Title: KLK2 (Kallikrein-2) in Homo sapiens [P20151]

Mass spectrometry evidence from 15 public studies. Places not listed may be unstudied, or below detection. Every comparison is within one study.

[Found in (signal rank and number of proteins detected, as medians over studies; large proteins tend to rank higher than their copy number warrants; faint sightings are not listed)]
• semen — rank 33 of 1300 (2 studies, 29 to 37)
• seminal plasma — rank 33 of 780 (1 study)
• sperm — rank 640 of 3300 (6 studies, 220 to 1200)
• VCaP cells — rank 1300 of 7100 (1 study)
• prostate — rank 1000 of 2500 (3 studies, 160 to 2500)
• prostate tumor orthograft (Homo sapiens with Mus musculus) — rank 1500 of 2700 (1 study)
• prostate cancer organoids — rank 3200 of 7100 (1 study)

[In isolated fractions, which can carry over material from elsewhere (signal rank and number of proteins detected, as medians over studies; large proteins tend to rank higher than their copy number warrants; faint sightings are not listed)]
• seminal plasma, extracellular vesicles — rank 130 of 2200 (1 study)

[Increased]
• human LNCaP prostate cancer cells vs human RWPE-1 benign prostate epithelial cells; LNCaP prostate cancer cells vs benign RWPE-1 cells, both in MEM: quantified only in LNCaP (n=3)
• human LNCaP cells grown in charcoal-stripped serum medium; 10 nM R1881 vs ethanol vehicle: 3.9-fold (n=3)
• human VCaP prostate cancer cells after 2 days in hormone-deprived medium; 1 nM R1881 for 14 h vs DMSO: 1.6-fold (n=3)
• human VCaP prostate cancer cells after 2 days in hormone-deprived medium; 1 nM R1881 for 28 h vs DMSO: 2.8-fold (n=3)

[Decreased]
• patient-derived organoids from metastatic prostate cancer (line B110L); olaparib plus abiraterone (24 h) vs untreated: 1.9-fold (n=2)
• patient-derived organoids from metastatic prostate cancer (line B110L); olaparib plus abiraterone vs olaparib alone (24 h): 1.8-fold (n=2)